# Plasmodium berghei PBANKA_1027900, small nuclear ribonucleoprotein-associated protein B, putative

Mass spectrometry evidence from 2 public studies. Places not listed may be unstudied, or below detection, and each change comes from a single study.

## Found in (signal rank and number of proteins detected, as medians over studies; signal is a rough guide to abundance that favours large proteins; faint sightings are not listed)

  schizonts | rank 1000 of 1800 (1 study)

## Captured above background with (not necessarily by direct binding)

  mCherry-PP1c pull-down vs wild-type control pull-down, in anti-RFP pull-downs from Plasmodium berghei ANKA gametocytes: 3.9x (n=5)
  mCherry-PP1c pull-down vs wild-type control pull-down, in anti-RFP pull-downs from Plasmodium berghei ANKA schizonts: 3.1x (n=5)